Rattus norvegicus Bbs9, Bardet-Biedl syndrome 9

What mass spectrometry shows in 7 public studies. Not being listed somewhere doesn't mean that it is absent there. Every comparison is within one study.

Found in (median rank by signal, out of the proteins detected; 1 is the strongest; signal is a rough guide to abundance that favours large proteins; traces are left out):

  neurointermediate lobe of pituitary; rank 2400 of 7400 (2 studies, 1500 to 3400)
  spermatids; rank 2400 of 4200 (1 study)
  hippocampus; rank 3500 of 8500 (2 studies, 1500 to 5600)
  spermatocytes; rank 2600 of 4300 (1 study)
  testis; rank 3800 of 5600 (1 study)
  INS-1E cells; rank 6800 of 10000 (1 study)